== Mus musculus Tsta3 (GDP-L-fucose synthetase) ==

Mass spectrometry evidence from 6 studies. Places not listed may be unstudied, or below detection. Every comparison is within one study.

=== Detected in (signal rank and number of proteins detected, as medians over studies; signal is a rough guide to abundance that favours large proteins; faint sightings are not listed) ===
Hepa 1-6 cells  #1100 of 4500 (1 study)
lens fiber cells  #1100 of 2300 (1 study)
bone marrow-derived macrophages  #3300 of 6100 (1 study)
ML-1 cells  #4900 of 7000 (1 study)

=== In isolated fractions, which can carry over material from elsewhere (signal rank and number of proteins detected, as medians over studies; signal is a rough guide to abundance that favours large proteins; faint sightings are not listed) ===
MH-S cells, extracellular vesicles  #1200 of 4300 (1 study)

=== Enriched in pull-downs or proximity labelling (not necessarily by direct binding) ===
FZD4-BioID pull-down vs GFP-BioID pull-down [streptavidin pull-downs of V5-FZD4-BioID from mouse bEnd.3 brain endothelial cells vs streptavidin pull-downs of GFP-BioID from mouse bEnd.3 brain endothelial cells]: quantified only in FZD4 bait (n=2)